DID4 (DOA4-independent degradation protein 4), Saccharomyces cerevisiae [P36108]

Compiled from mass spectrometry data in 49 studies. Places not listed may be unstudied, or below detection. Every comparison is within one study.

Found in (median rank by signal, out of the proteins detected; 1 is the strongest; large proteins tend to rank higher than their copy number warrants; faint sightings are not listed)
* cultured cells: #1600 of 3700 (43 studies, middle half 1300 to 2000)
* colonies: #1500 of 2500 (1 study)

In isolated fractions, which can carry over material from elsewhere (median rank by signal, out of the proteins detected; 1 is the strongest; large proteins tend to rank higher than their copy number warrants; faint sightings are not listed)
* cultured cells, mitochondria: #780 of 3500 (2 studies, 650 to 910)
* cultured cells, chromatin: #1100 of 4000 (1 study)

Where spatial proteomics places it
* endosome: yeast cells

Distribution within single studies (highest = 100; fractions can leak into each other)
* fractions of cultured cells: crude membranes 100, whole 64, ER membranes, Rtn1 immunoisolation 32, carbonate-washed membranes 24

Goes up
* ethanol vs glucose as carbon source, wild type [Saccharomyces cerevisiae cells]: 1.8-fold (n=4)
* prior heat shock vs no heat shock, 1 h glucose starvation [haploid Saccharomyces cerevisiae cells grown in SCD medium]: 1.5-fold (n=4)

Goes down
* Zeocin vs untreated, in wild-type cells [chromatin fraction of alpha-factor G1-arrested Saccharomyces cerevisiae cells]: 2-fold (n=3)

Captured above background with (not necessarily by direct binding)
* Phb2-FLAG pull-down vs untagged wild-type control, LDS elution [anti-FLAG pull-downs from lysed mitochondria of Saccharomyces cerevisiae]: 7.7-fold (n=3)